MSK1 (Lysine--tRNA ligase, mitochondrial) in Saccharomyces cerevisiae

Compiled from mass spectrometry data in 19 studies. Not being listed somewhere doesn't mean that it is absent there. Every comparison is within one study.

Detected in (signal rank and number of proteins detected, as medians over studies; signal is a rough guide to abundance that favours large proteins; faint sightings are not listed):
- cultured cells | rank 2300 of 3900 (14 studies, middle half 1900 to 2400)

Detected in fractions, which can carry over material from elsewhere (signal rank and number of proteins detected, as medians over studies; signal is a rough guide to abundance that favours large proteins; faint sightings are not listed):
- cultured cells, mitochondria | rank 300 of 1200 (2 studies, 250 to 350)
- cultured cells, soluble fraction | rank 420 of 2100 (1 study)
- cultured cells, insoluble fraction | rank 900 of 3300 (1 study)

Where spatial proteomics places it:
- mitochondrion | yeast cells

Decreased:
- wild-type Saccharomyces cerevisiae cells grown in SCD medium; tunicamycin (4 h) vs untreated, in rpn4 deletion cells: 2x (n=4)
- Saccharomyces cerevisiae chemostat cultures at dilution rate 0.2 per hour; nitrogen limitation (C/N 50) vs carbon limitation: 1.6x (n=2)
- Saccharomyces cerevisiae BY4741 rrp6 deletion cells vs Saccharomyces cerevisiae BY4741 wild-type cells; rrp6 deletion vs wild type, both naive: 2.3x (n=4)